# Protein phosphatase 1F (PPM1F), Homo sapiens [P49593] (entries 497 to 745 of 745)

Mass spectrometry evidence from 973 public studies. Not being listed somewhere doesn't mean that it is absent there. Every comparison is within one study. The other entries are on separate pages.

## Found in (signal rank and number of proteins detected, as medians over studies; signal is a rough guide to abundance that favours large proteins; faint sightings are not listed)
* SW480 cells	#3800 of 7900 (5 studies, 2400 to 4300)
* H9 embryonic stem cells	#2900 of 4600 (1 study)
* K029A cells	#3400 of 6300 (1 study)
* skull bone marrow	#2900 of 4300 (1 study)
* embryonic stem cells	#3900 of 8100 (4 studies, 3100 to 4400)
* Huh7 cells (Homo sapiens with MERS coronavirus)	#3600 of 6900 (1 study)
* skin-derived mast cells	#2800 of 4100 (1 study)
* iPSC-derived cardiac cells	#3600 of 6800 (1 study)
* prostate cancer organoids	#3700 of 7100 (1 study)
* 22Rv1 cells	#3500 of 6300 (4 studies, 1300 to 4600)
* heart	#2900 of 4400 (1 study)
* vertebra	#3300 of 5700 (1 study)
* thoracic aorta	#3600 of 6800 (1 study)
* primary hepatocytes	#3200 of 5400 (2 studies, 2900 to 3500)
* AMO-1 cells	#3200 of 5300 (1 study)
* pluripotent stem cell-derived neurons	#2800 of 4100 (1 study)
* MM.1S cells	#3700 of 6800 (5 studies, 2500 to 4200)
* MM6 cells	#3500 of 5900 (1 study)
* MFM223 and MDA-MB-231 cells	#3700 of 6900 (1 study)
* BE(2)-C cells	#3900 of 7400 (1 study)
* ovarian clear cell carcinoma cells	#3500 of 6100 (1 study)
* ERα-CALUX cells	#3100 of 4700 (1 study)
* T-ALL cells	#3900 of 7500 (1 study)
* BT-474 cells	#3900 of 7300 (2 studies, 2400 to 5300)
* granulosa cells	#3100 of 4600 (1 study)
* Mono-Mac-6 cells	#3500 of 6000 (1 study)
* neural stem cells	#4200 of 8400 (2 studies, 3700 to 4600)
* GSC456 glioblastoma stem cells	#3800 of 7000 (1 study)
* MCF-7 cells	#4000 of 7600 (10 studies, middle half 3200 to 4400)
* NCI-H292 cells	#3500 of 6000 (1 study)
* iPSC-derived cardiomyocytes	#3700 of 6400 (4 studies, 2600 to 5300)
* iPSC-derived neural cells	#4200 of 8300 (1 study)
* A1847 cells	#3100 of 4400 (1 study)
* jejunal enteroids	#3800 of 6700 (1 study)
* differentiated neural progenitor cells	#3600 of 5900 (1 study)
* liver spheroids	#3600 of 5900 (1 study)
* OCI-Ly1 cells	#4100 of 7900 (1 study)
* KURAMOCHI cells	#3300 of 5100 (1 study)
* HT-29 cells	#4000 of 7500 (3 studies, 2300 to 4500)
* ARPE-19 cells	#3800 of 6600 (2 studies, 3100 to 4500)
* Huh7 cells (Homo sapiens with SARS coronavirus)	#3800 of 6500 (1 study)
* OVSAHO cells	#3300 of 5000 (1 study)
* intestinal epithelial cell monolayers	#3500 of 5500 (1 study)
* Caco-2 cells (Homo sapiens with Severe acute respiratory syndrome coronavirus 2)	#4000 of 7400 (1 study)
* A549-hACE2 cells (Homo sapiens with Severe acute respiratory syndrome coronavirus 2)	#3900 of 6700 (1 study)
* pleura	#3500 of 5500 (1 study)
* Caco-2 cells	#4100 of 7400 (1 study)
* double-positive cells	#3600 of 5800 (1 study)
* neural progenitor cells	#3600 of 5700 (3 studies, 1300 to 3700)
* induced pluripotent stem cells	#4200 of 7900 (10 studies, middle half 3800 to 4600)
* THP-1 macrophages (Homo sapiens with Vaccinia virus)	#4100 of 7200 (1 study)
* A549-hACE2 cells	#3900 of 6700 (1 study)
* trophoblast stem cells	#3500 of 5200 (2 studies, 3000 to 3900)
* D283 Med cells	#4700 of 9600 (1 study)
* mesangial cells	#4000 of 6800 (1 study)
* iPSC-derived neuronal cells	#4300 of 7600 (1 study)
* DU145 cells	#3900 of 6200 (2 studies, 3400 to 4400)
* neurons	#3700 of 5800 (1 study)
* LNCaP AI cells	#4000 of 6700 (1 study)
* iPSC-derived retinal pigment epithelium	#4300 of 7600 (1 study)
* EGI-1 cells	#3800 of 5800 (1 study)
* SK-N-BE(2) cells (Homo sapiens with Human alphaherpesvirus 3)	#3700 of 5600 (1 study)
* A549 cells (Homo sapiens with Influenza A virus)	#4600 of 8600 (3 studies, 2400 to 4600)
* pluripotent stem cells	#3800 of 5600 (1 study)
* LS180 cells	#5200 of 11000 (1 study)
* embryoid bodies	#4300 of 7200 (1 study)
* A549 cells (Homo sapiens with Simian adenovirus Y25 with Severe acute respiratory syndrome coronavirus 2)	#4100 of 6400 (1 study)
* HCT116 cells	#4200 of 6700 (9 studies, middle half 3900 to 4600)
* MDA-MB-468 cells	#4900 of 8800 (2 studies, 4500 to 5200)
* iPSC-derived astrocytes (Homo sapiens with JC polyomavirus)	#4600 of 7600 (1 study)
* enteroids	#4200 of 6300 (1 study)
* CD8+ CAR-T cells	#4300 of 6400 (1 study)
* HAP1 cells	#4600 of 7100 (8 studies, middle half 4200 to 4700)
* Calu-3 cells (Homo sapiens with Severe acute respiratory syndrome coronavirus 2)	#4700 of 7500 (2 studies, 4500 to 4900)
* LNCaP cells	#4400 of 6500 (4 studies, 3800 to 5100)
* OV81.2 cells	#4700 of 7200 (1 study)
* Calu-3 cells	#4800 of 7400 (2 studies)
* GP2d cells	#4600 of 6700 (1 study)
* intestinal organoid monolayers (Homo sapiens with microbial community)	#4400 of 6300 (1 study)
* NCI-H929 cells	#5200 of 8500 (1 study)
* Ishikawa cells	#4700 of 6800 (1 study)
* patient-derived tumoroids	#4600 of 6600 (1 study)
* SU.86.86 cells	#5200 of 7900 (1 study)
* H441 cells	#5200 of 7700 (2 studies, 5100 to 5200)
* LS1034 cells	#5200 of 7900 (1 study)
* SW1463 cells	#5700 of 8600 (1 study)
* JJN-3 cells	#5800 of 8400 (1 study)
* Flp-In T-REx 293 cells	#5800 of 8300 (1 study)
* COR-L24 cells	#5900 of 8500 (1 study)

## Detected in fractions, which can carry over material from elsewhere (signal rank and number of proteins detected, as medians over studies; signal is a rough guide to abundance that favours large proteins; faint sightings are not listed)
* adipocytes, culture medium	#140 of 1600 (1 study)
* brain microvascular endothelial cells, extracellular vesicles	#380 of 2200 (2 studies, 360 to 400)
* MDA-MB-231 cells, extracellular vesicles	#480 of 1800 (1 study)
* TOM-1 cells, cell surface	#610 of 2300 (1 study)
* myotubes, culture medium	#630 of 2500 (1 study)
* blood plasma, depleted of abundant proteins	#800 of 3900 (2 studies, 170 to 1400)
* MDA-MB-231 cells, cytosol	#930 of 4200 (1 study)
* MDS-L cells, nucleus	#710 of 2400 (1 study)
* BV-173 cells, cell surface	#740 of 2500 (1 study)
* fibroblasts, cytosol	#1200 of 6100 (1 study)
* fibroblasts, cytosol (Homo sapiens with Murine respirovirus)	#1200 of 5900 (1 study)
* HEK293 cells, cytosol	#950 of 3500 (1 study)
* K562 cells, lysosomal insoluble fraction	#960 of 3600 (1 study)
* engineered vascular tissue, ECM-enriched extract (guanidine)	#1700 of 7800 (1 study)
* K562 cells, NP-40-soluble fraction	#1500 of 5400 (1 study)
* engineered vascular tissue, soluble extract	#2300 of 8100 (1 study)

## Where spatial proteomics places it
* cytosol	U2OS cells, Flp-In 293 cells, HEK293 cells, SGBS adipocytes, SGBS preadipocytes, THP-1 cells, iNeurons, iPSC-CMs, CFBE41o- cells, A549 cells

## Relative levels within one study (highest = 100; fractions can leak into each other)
* autonomic ganglia cancer cell lines 100, pleura cancer cell lines 78, skin cancer cell lines 71, haematopoietic and lymphoid cancer cell lines 62, down to esophagus cancer cell lines 24
* HCC1569 cells 100, HCC1954 cells 52, BT-549 cells 46, HCC1937 cells 43, down to MCF7 cells 29
* HCC38 cells 100, MDA-MB-157 cells 97, HCC1143 cells 81, CAL-51 cells 67, down to MCF7 cells 37
* MDA-MB-231 cells 100, SUM185PE cells 86, BT-549 cells 72, MDA-MB-453 cells 62, down to HCC1937 cells 54
* liver sinusoidal endothelial cells 100, Kupffer cells 28, hepatic stellate cells 12, hepatocytes 2
* foreskin fibroblasts 100, embryoid bodies 54, induced pluripotent stem cells 43
* RKO cells 100, induced pluripotent stem cells 37, HT-29 cells 29
* foreskin fibroblasts 100, embryoid bodies 64, embryonic stem cells 46
* foreskin fibroblasts 100, embryoid bodies 51, embryonic stem cells 40
* ECRF24 cells 100, A-498 cells 27, Caki-2 cells 19, Caki-1 cells 15, down to ACHN cells 8
* TOM-1 cells cell surface 100, BV-173 cells cell surface 59, SUP-B15 cells cell surface 46, BEL-1 cells cell surface 39, down to EBV B lymphoblastoid cells cell surface 8
* HEL92.1.7 cells 100, RS4;11 cells 87, SET-2 cells 84, Kasumi-1 cells 78, down to SD-1 cells 14
* SH-4 cells 100, SK-MEL-3 cells 84, A375 cells 83, SK-MEL-1 cells 72, down to RPMI-7951 cells 42
* ALL-PO cells 100, COG-LL-394h cells 95, SUP-B15 cells 94, NALL-1 cells 85, down to ALL-SIL cells 27
* foreskin fibroblasts 100, embryonic stem cells 24
* HUVEC 100, iPSC-derived endothelial cells 52, induced pluripotent stem cells 7
* SK-N-AS cells 100, HEK293T cells 71, CAL-33 cells 41, Jurkat cells 35
* stromal vascular fraction 100, white adipose tissue 78, adipocytes 26
* HEK293T cells 100, RPE1 cells 96, U2OS cells 92, HCT116 cells 25
* SNU-182 cells 100, Huh7 cells 13, SNU-387 cells 13, HLF cells 12, down to PLC/PRF/5 cells 3
* K562 cells 100, NCI-H2030 cells 40, Jurkat cells 25, BLM cells 25, down to MCF7 cells 5
* Panc 10.05 cells 100, MIA PaCa-2 cells 82, SW1990 cells 73, PANC-1 cells 62, down to HPAC cells 26
* SNU-182 cells 100, Huh7 cells 13, SNU-387 cells 13, HLF cells 12, down to PLC/PRF/5 cells 4
* fractions of neural stem cells: cytosol 100, whole 78, nucleus 22
* K562 cells 100, NOMO-1 cells 23, MOLM-16 cells 16
* fractions of HEK293T cells: whole 100, microsomes 63, REEP5-positive ER membrane vesicles 41

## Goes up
* 22Rv1 prostate cancer cells vs benign RWPE-1 cells, both in MEM [human 22Rv1 prostate cancer cells vs human RWPE-1 benign prostate epithelial cells]: 2-fold (n=3)
* PR8 wild-type influenza A virus infection vs mock [human A549 cells]: 1.6-fold (n=6)
* DZNep vs vehicle, mock-infected [human A549-ACE2 cells]: 1.6-fold (n=4)
* doxycycline-induced EWSR1-FLI1 knockdown vs untreated [human A673 Ewing sarcoma cells with doxycycline-inducible EWSR1-FLI1 shRNA]: 1.5-fold (n=3)
* day 70 vs day 0 of differentiation [human cerebral organoids derived from stem cells]: 1.3-fold (n=4)
* colorectal cancer vs adenoma [colorectal carcinoma tissue vs colorectal adenoma tissue]: 1.6-fold (n=30)
* embryoid body differentiation vs undifferentiated stem cells [embryoid bodies differentiated from human H9 embryonic stem cells vs human H9 embryonic stem cells]: 1.3-fold (n=3)
* doxycycline-induced EWSR1-FLI1 knockdown vs untreated [human EW-1 Ewing sarcoma cells with doxycycline-inducible EWSR1-FLI1 shRNA]: 1.5-fold (n=3)
* gefitinib-resistant HCC827/GR vs parental HCC827 [human HCC827 lung adenocarcinoma cells]: 2.1-fold (n=3)
* sodium butyrate (0.5 mM, 5 days) vs undifferentiated [human HL-60 clone 15 cells]: 1.7-fold (n=4)
* sodium butyrate plus IL-5 (5 days) vs undifferentiated [human HL-60 clone 15 cells]: 1.5-fold (n=4)
* Ngn2-induced neurons (18 days) vs hiPSCs [human hiPSC-derived Ngn2-induced neurons vs human hiPSCs]: 4.9-fold (n=2)
* day 2 vs day 0 of neuronal differentiation [H9 human embryonic stem cells differentiating into induced neurons by NGN2 induction]: 1.4-fold (n=2)
* day 4 vs day 0 of neuronal differentiation [H9 human embryonic stem cells differentiating into induced neurons by NGN2 induction]: 1.4-fold (n=2)
* day 6 vs day 0 of neuronal differentiation [H9 human embryonic stem cells differentiating into induced neurons by NGN2 induction]: 1.4-fold (n=2)
* day 8 vs day 0 of neuronal differentiation [H9 human embryonic stem cells differentiating into induced neurons by NGN2 induction]: 1.4-fold (n=2); this study has 2 more such comparisons
* 9 days of differentiation vs undifferentiated iPSCs [human iPSC-derived NGN2-induced glial-free excitatory neurons (igNeurons) differentiated from iPSCs]: 1.8-fold (n=3)
* day 40 neurons vs undifferentiated iPSCs [human iPSC-derived NGN2-induced glial-free excitatory neurons (igNeurons) differentiated from iPSCs]: 2.6-fold (n=3)
* day 7 of neuronal induction vs undifferentiated iPSCs [human iPSC-derived cells carrying doxycycline-inducible NGN2, cultured feeder-free]: 2.6-fold (n=3)
* day 14 of neuronal induction vs undifferentiated iPSCs [human iPSC-derived cells carrying doxycycline-inducible NGN2, cultured feeder-free]: 2.3-fold (n=3)
* aneurysm tissue without thrombus vs control aorta [infrarenal abdominal aorta tissue from human adults]: 2.4-fold (n=5)
* Crohn's disease vs healthy control [intestinal biopsies (ileum or colon) from newly diagnosed, treatment-naive patients and healthy controls]: 1.6-fold (n=67)
* iPSC-derived endothelial cells (day 21) vs undifferentiated iPSCs [human iPSC-derived endothelial cells vs human induced pluripotent stem cells]: 8.2-fold (n=3)
* day 3 of neuronal differentiation vs undifferentiated iPSCs [human KOLF2.1J iPSCs differentiated into neurons in culture]: 1.7-fold (n=5)
* day 10 of neuronal differentiation vs undifferentiated iPSCs [human KOLF2.1J iPSCs differentiated into neurons in culture]: 1.9-fold (n=5)
* day 14 of neuronal differentiation vs undifferentiated iPSCs [human KOLF2.1J iPSCs differentiated into neurons in culture]: 2-fold (n=5)
* day 21 of neuronal differentiation vs undifferentiated iPSCs [human KOLF2.1J iPSCs differentiated into neurons in culture]: 2.1-fold (n=5)
* day 28 of neuronal differentiation vs undifferentiated iPSCs [human KOLF2.1J iPSCs differentiated into neurons in culture]: 1.9-fold (n=5)
* ATP6V1E1 knockdown vs non-targeting control [lysosomes isolated by Lyso-IP from human K562 CRISPRi cells (total lysosomal extract)]: 1.3-fold (n=3)
* LNCaP prostate cancer cells vs benign RWPE-1 cells, both in MEM [human LNCaP prostate cancer cells vs human RWPE-1 benign prostate epithelial cells]: 1.9-fold (n=3)
* TGF-β1 (10 days) vs untreated [human MCF10A cells]: 1.3-fold (n=2)
* NEDD4 siRNA knockdown vs control siRNA [human MDA-MB-231 breast cancer cells]: 1.3-fold (n=3)
* palbociclib (7 days) vs DMSO, in serum-containing medium [human MDA-MB-231 breast cancer cells]: 1.5-fold (n=2)
* palbociclib (7 days) vs DMSO, serum-free medium for the last 24 h [human MDA-MB-231 breast cancer cells]: 1.5-fold (n=3)
* PMA (96 h) vs untreated [human MO3.13 oligodendroglial cell line]: 1.7-fold (n=3)
* day 10 vs day 1 of differentiation, without IGF1 [primary human myotubes differentiated in culture from skeletal muscle myoblasts in serum-free medium]: 1.6-fold (n=4)
* pancreatoblastoma vs normal [formalin-fixed paraffin-embedded pancreas tissue from people]: 1.6-fold (n=9)
* PC3 prostate cancer cells vs benign RWPE-1 cells, both in MEM [human PC3 prostate cancer cells vs human RWPE-1 benign prostate epithelial cells]: 2.8-fold (n=3)
* STAU1 knockdown vs control [human RD embryonal rhabdomyosarcoma cells]: 2.4-fold (n=3)
* palbociclib alone (enlarged) vs palbociclib plus Torin1 for 6 days [human RPE1 cells arrested in G1 with palbociclib]: 1.3-fold (n=3)
* enlarged cells vs contact-inhibited cells, both in palbociclib for 6 days [human RPE1 cells arrested in G1 with palbociclib]: 1.3-fold (n=3)
* heterozygous USP7 knockout vs wild type, differentiated [human SH-SY5Y neuroblastoma cells]: 1.6-fold (n=3)
* 2 days after wounding vs 1 day after wounding [full-thickness skin biopsies from leg wounds of healthy older adults]: 1.5-fold (n=14)
* 4 days vs 0 min of differentiation [human pluripotent stem cells differentiating into cerebral organoids]: 1.3-fold (n=4)
* 8 days vs 0 min of differentiation [human pluripotent stem cells differentiating into cerebral organoids]: 1.4-fold (n=4)
* SW620 vs SW480 cells [human SW620 colorectal adenocarcinoma cells vs human SW480 colorectal adenocarcinoma cells]: 2.1-fold (n=3)
* etoposide-resistant WERI-ETOR vs parental WERI-RB1 [human WERI-RB1 retinoblastoma cells]: 1.8-fold (n=5)

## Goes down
* thalidomide-degrader-resistant vs parental [human A1847 ovarian cancer cells]: 1.7-fold (n=4)
* CR-1-31-B (10 nM, 36 h) vs DMSO [human A375 melanoma cells]: 1.6-fold (n=4)
* EBV infection (2 days) vs uninfected [primary B cells isolated from human peripheral blood and cultured]: 1.5-fold (n=3)
* EBV infection (4 days) vs uninfected [primary B cells isolated from human peripheral blood and cultured]: 2.2-fold (n=3)
* EBV infection (7 days) vs uninfected [primary B cells isolated from human peripheral blood and cultured]: 2-fold (n=3)
* EBV infection (14 days) vs uninfected [primary B cells isolated from human peripheral blood and cultured]: 2.3-fold (n=3)
* EBV infection (28 days) vs uninfected [primary B cells isolated from human peripheral blood and cultured]: 2.2-fold (n=3)
* ARDS vs healthy control [sorted CD14++CD16- classical blood monocytes of adults]: 9.8-fold (n=4)
* triple-negative breast tumor vs matched adjacent non-tumor tissue [surgically resected breast tissue from patients with triple-negative breast cancer]: 1.6-fold (n=9)
* BT-549 triple-negative breast cancer cells vs non-tumorigenic MCF-10A cells [human BT-549 breast cancer cells vs human MCF-10A breast epithelial cells]: 2-fold (n=9)
* STM METTL3 inhibitor vs DMSO [cultured human cells]: 1.4-fold (n=4)
* rosiglitazone vs solvent control [adipocytes differentiated in culture from stromal vascular fraction cells of human subcutaneous adipose tissue]: 1.6-fold (n=7)
* neoplastic parenchyma vs histologically healthy acinar parenchyma [microdissected parenchymal regions of pancreas from pancreatic ductal adenocarcinoma patients]: 2.8-fold (n=9)
* cerebral amyloid angiopathy vs non-demented controls (Braak 0-3) [frontal cortex tissue homogenates from human donors]: 2.3-fold (n=5)
* HA-tagged Orf9b expression vs mock, in TOM70 knockdown cells [human HEK293 cells grown on galactose medium]: quantified only in KD mock (n=4)
* cPDS vs untreated [human HEK293T cells]: 1.7-fold (n=5)
* 14 days on 2D polystyrene vs day 0 [CD34-positive hematopoietic stem cells from mobilized peripheral blood of healthy donors, expanded in vitro]: 1.6-fold (n=4)
* 14 days on 3D PDMS scaffolds vs day 0 [CD34-positive hematopoietic stem cells from mobilized peripheral blood of healthy donors, expanded in vitro]: 1.7-fold (n=4)
* MG132 (from 2 h after infection) vs no MG132, in vaccinia virus infection at 12 h [human HFFF-TERT fibroblasts]: 1.4-fold (n=3)
* venetoclax-azacitidine resistant subline vs parental [human HL-60 acute myeloid leukemia cells]: 2.6-fold (n=4)
* iPSC 201B7 vs parental dermal fibroblasts [human induced pluripotent stem cells 201B7 vs human dermal fibroblasts HDF1388 in culture]: 3.1-fold (n=3)
* day 13 of differentiation vs day 0 iPSCs [human Ff-I01 iPSCs differentiated into hepatocyte-like cells in 2D culture]: 1.5-fold (n=3)
* day 17 of differentiation vs day 0 iPSCs [human Ff-I01 iPSCs differentiated into hepatocyte-like cells in 2D culture]: 2.4-fold (n=2)
* lung adenocarcinoma vs matched adjacent normal lung [surgically resected lung tissue from lung adenocarcinoma patients]: 4-fold (n=22)
* lung tumor vs normal tumor-adjacent tissue [lung tissue of non-small cell lung cancer patients]: 1.8-fold (n=25)
* M1 macrophages vs monocytes [monocyte-derived myeloid cells from healthy human blood donors vs monocytes from healthy human blood donors]: 1.8-fold (n=3)
* CAF-induced MDSC vs immature dendritic cells [monocyte-derived myeloid cells from healthy human blood donors]: 2.1-fold (n=3)
* 5 uM brequinar (24 h) vs DMSO [human PaTu-8902 pancreatic cancer cells]: 1.4-fold (n=3)
* 500 nM brequinar (7 days) vs DMSO [human PaTu-8902 pancreatic cancer cells]: 1.6-fold (n=3)
* 5 uM brequinar (7 days) vs DMSO [human PaTu-8902 pancreatic cancer cells]: 1.4-fold (n=3)
* day 8 vs day 0 of neuronal induction, 3D culture [human ReNcell neural stem cells differentiated into neurons]: 1.5-fold (n=2)
* day 18 vs day 0 of neuronal induction, 3D culture [human ReNcell neural stem cells differentiated into neurons]: 1.7-fold (n=2)
* retinoic acid in 10% FBS for 6 days vs undifferentiated [human SH-SY5Y neuroblastoma cells]: 1.8-fold (n=3)
* retinoic acid in 3% FBS for 6 days vs undifferentiated [human SH-SY5Y neuroblastoma cells]: 1.7-fold (n=3)
* TBXT-inhibiting DARPin D4 vs control DARPin E3_5, both with non-targeting sgRNA [human UM-Chor1 chordoma cells expressing Cas9]: 1.7-fold (n=3)

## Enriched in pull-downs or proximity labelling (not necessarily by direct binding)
* StcE E447D pull-down vs unenriched lysate [StcE E447D mucin pull-downs from human Capan-2 pancreatic cancer cell lysate vs human Capan-2 pancreatic cancer cell lysate]: 18-fold (n=3)
* nanoparticle set A enrichment vs no nanoparticles [human cerebrospinal fluid peptides in the flow-through of mixed-mode anion exchange glycopeptide enrichment]: quantified only in Nanoparticle A (n=2)
* nanoparticle set B enrichment vs no nanoparticles [human cerebrospinal fluid peptides in the flow-through of mixed-mode anion exchange glycopeptide enrichment]: quantified only in Nanoparticle B (n=2)
* GFP-METTL9 pull-down vs GFP alone [GFP-Trap pull-downs from human HEK-293 T-REx Flp-In cells]: 4.9-fold (n=3)
* HA-FLAG-CCNF pull-down vs HA-FLAG-TBC1D7 pull-down [anti-HA pull-downs from human SH-SY5Y cells stably expressing HA-FLAG-tagged proteins]: quantified only in CCNF bait (n=3)
* GFP-VPS4a pull-down vs GFP control pull-down [anti-GFP pull-downs from human U2OS cells]: 7.9-fold (n=3)

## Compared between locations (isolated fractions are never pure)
* primary adipocytes vs stromal vascular fraction [Homo sapiens]: 3.7-fold lower (n=7)
* CAF secretome vs colorectal cancer cell secretome [Homo sapiens culture medium]: 1.4-fold higher (n=9)
* nucleus vs cytosol, resting cells [Homo sapiens CD4+ T cells]: 3.9-fold lower (n=3)
* membrane/organelle fraction vs cytosol, resting cells [Homo sapiens CD4+ T cells]: 3.2-fold lower (n=3)
* isolated cerebral vessels vs bulk cortical tissue [cortical brain tissue of healthy adult humans]: 2.8-fold lower (n=4)
* embryonic stem cells vs foreskin fibroblasts [Homo sapiens]: 3.8-fold lower (n=3)
* epithelium overlying fibroblastic foci vs IPF alveoli [laser-capture microdissected formalin-fixed lung tissue from humans]: 2.5-fold lower (n=11)
* fibroblastic foci vs IPF alveoli [laser-capture microdissected formalin-fixed lung tissue from humans]: 2.7-fold lower (n=12)
* fibroblasts vs iPSCs [Homo sapiens]: 2.2-fold higher (n=3)
* foreskin fibroblasts vs H9 embryonic stem cells [Homo sapiens]: 2.1-fold higher (n=3)
* foreskin fibroblasts vs HS980 embryonic stem cells [Homo sapiens]: 2.5-fold higher (n=3)
* nuclear vs cytoplasmic fraction, mock-infected [Homo sapiens foreskin fibroblasts]: 8.9-fold lower (n=3)
* immortalized HCMEC/D3 cells vs primary HBMVEC [Homo sapiens]: 4-fold lower (n=3)
* nuclear fraction vs cytoplasmic fraction [Homo sapiens HEK293F cells]: quantified only in cytoplasm input (n=4)
* microsomes vs cell lysate [human HEK293T cells expressing cleavable epitope-tagged REEP5]: 1.7-fold lower (n=3)
* microsomes vs cell lysate [human HEK293T cells expressing cleavable epitope-tagged SEC61b]: 1.7-fold lower (n=3)
* hepatic stellate cells vs hepatocytes [Homo sapiens]: 6.4-fold higher (n=3)
* HUVECs vs iPSCs [Homo sapiens]: 14-fold higher (n=3)
* hiPS cells vs HEK293 cells, both carrying inducible KRAB-dCas9 [Homo sapiens]: 15-fold lower (n=3)
* neurites vs somata, wild-type ZNF804A [Homo sapiens iPSC-derived cortical neurons]: 1.7-fold higher (n=5)
* KURAMOCHI vs CAOV3 cells [Homo sapiens]: 1.7-fold lower (n=6)
* liver sinusoidal endothelial cells vs hepatocytes [Homo sapiens]: 54-fold higher (n=3)
* low-density vs normal-density neutrophils, both from G-CSF-treated donors [Homo sapiens]: 2.6-fold lower (n=6)
* monocytes vs CD8+ T cells [Homo sapiens]: 2.6-fold higher (n=4)
* nucleus vs whole cell input [human neural stem cells]: 3-fold lower (n=4)
* nucleus vs cytosol [human neural stem cells]: 4.1-fold lower (n=4)
* ductal organoids vs exocrine tissue [Homo sapiens]: 8-fold lower (n=2)
* stroma vs tumor epithelium [Homo sapiens]: 2.5-fold higher (n=15)
* RKO cells vs iPSCs [Homo sapiens]: 2.7-fold higher (n=3)